Canis lupus NUTF2 (NTF2 domain-containing protein)

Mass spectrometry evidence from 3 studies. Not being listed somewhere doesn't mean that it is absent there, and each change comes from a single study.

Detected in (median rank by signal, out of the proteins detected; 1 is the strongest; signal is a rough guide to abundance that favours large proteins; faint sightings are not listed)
endothelial colony-forming cells: rank 810 of 7200 (1 study)
cerebrospinal fluid: rank 630 of 1000 (1 study)

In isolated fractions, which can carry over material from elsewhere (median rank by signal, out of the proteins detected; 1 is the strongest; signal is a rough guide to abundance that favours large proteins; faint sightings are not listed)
cerebrospinal fluid, SEC fraction 5: rank 320 of 1200 (1 study)
ileum, mucus: rank 820 of 3100 (1 study)

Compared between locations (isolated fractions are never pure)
pooled cerebrospinal fluid from dogs; SEC fraction 3 vs SEC fraction 5: 3.5x lower (n=3)